cct5.S, T-complex protein 1 subunit epsilon, Xenopus laevis

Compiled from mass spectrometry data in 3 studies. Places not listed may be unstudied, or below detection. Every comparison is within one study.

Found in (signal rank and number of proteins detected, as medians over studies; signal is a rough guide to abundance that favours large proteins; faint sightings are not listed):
  oocytes	rank 680 of 5100 (1 study)
  animal cap blastomeres	rank 340 of 740 (1 study)

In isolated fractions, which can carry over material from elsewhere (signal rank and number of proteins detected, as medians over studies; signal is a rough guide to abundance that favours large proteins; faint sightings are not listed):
  egg extract, sucrose gradient fraction	rank 33 of 2000 (1 study)